# Histone H3.3 (H3-3A), Oryctolagus cuniculus

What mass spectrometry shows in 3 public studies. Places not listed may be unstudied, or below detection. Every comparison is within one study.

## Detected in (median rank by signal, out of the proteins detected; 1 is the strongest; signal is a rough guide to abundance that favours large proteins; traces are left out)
* heart left ventricle | #680 of 4300 (1 study)
* liver | #570 of 1100 (1 study)

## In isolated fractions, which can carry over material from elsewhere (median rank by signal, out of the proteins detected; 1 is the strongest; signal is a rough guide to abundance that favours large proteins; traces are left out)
* brain, extracellular vesicles | #260 of 1600 (1 study)